EXOC7, Exocyst complex component 7 in Chlorocebus sabaeus

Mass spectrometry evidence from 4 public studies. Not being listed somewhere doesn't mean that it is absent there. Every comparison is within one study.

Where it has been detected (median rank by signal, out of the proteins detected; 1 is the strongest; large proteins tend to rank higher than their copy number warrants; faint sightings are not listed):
• Vero E6 cells (Chlorocebus sabaeus with Severe acute respiratory syndrome coronavirus 2) | #2100 of 4400 (3 studies, 1800 to 2400)
• Vero E6 cells | #2300 of 5100 (2 studies, 2300 to 2400)
• COS-7 cells | #4000 of 7900 (1 study)